== rimP (Ribosome maturation factor RimP), Mycolicibacterium smegmatis ==

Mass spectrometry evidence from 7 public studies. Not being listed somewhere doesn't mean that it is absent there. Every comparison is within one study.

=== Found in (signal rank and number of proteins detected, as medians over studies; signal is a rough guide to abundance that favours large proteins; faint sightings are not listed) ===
- cultured cells  no. 890 of 2800 (7 studies, 83 to 2300)

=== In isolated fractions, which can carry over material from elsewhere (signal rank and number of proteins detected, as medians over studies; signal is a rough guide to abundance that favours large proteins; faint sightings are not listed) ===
- cultured cells, ribosomes  no. 490 of 3100 (1 study)

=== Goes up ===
- ribosomes purified by sucrose cushion from Mycolicibacterium smegmatis mc2155 cultured in Sauton's medium without zinc supplementation; ΔaltRP deletion vs ΔaltRP complemented with the altRP operon, zinc-limited: 2.4-fold (n=5)